**OBAP1A – Oil body-associated protein 1A, Zea mays**

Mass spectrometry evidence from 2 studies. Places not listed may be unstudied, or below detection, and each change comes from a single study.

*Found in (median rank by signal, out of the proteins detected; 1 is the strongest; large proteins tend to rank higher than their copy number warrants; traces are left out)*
  embryo  rank 510 of 1400 (1 study)

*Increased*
  mature zygotic embryos of maize Tuxpeño VS-535 vs immature zygotic embryos of maize Tuxpeño VS-535; mature embryo vs immature embryo: quantified only in Mature embryo (n=3)
  leaves of popcorn maize seedlings of the osmotic-tolerant inbred line 1824-2; PEG osmotic stress vs control in tolerant line: 11x (n=3)
  leaves of popcorn maize seedlings of the osmotic-sensitive inbred line 1877-3; PEG osmotic stress vs control in sensitive line: 10x (n=3)